# rpl19e – 50S ribosomal protein L19e, Haloferax volcanii [HVO_2546]

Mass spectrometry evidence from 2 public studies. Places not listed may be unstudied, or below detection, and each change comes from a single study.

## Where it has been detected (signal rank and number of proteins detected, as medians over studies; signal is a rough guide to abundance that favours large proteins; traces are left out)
cultured cells — rank 170 of 2200 (1 study)

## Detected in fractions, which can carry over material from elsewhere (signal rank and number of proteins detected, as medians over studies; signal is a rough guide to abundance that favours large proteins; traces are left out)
cultured cells, membranes — rank 31 of 2200 (1 study)
cultured cells, soluble fraction — rank 59 of 2200 (1 study)